# Danio rerio vclb Vinculin [A0A0S2I7K2]

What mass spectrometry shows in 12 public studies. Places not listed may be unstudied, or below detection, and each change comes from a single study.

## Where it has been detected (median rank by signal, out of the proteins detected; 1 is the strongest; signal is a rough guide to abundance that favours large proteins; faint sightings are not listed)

  larval trunk  no. 95 of 5700 (1 study)
  gut  no. 36 of 480 (1 study)
  sperm  no. 220 of 4700 (1 study)
  PAC2 cells  no. 300 of 6400 (1 study)
  gastrointestinal tract  no. 170 of 1700 (1 study)
  heart atrium  no. 150 of 830 (1 study)
  testis  no. 190 of 1100 (1 study)
  eye  no. 440 of 2700 (1 study)
  larva  no. 800 of 6000 (1 study)
  heart ventricle  no. 270 of 440 (1 study)
  liver  no. 760 of 3000 (2 studies, 300 to 1200)
  embryo  no. 580 of 1500 (1 study)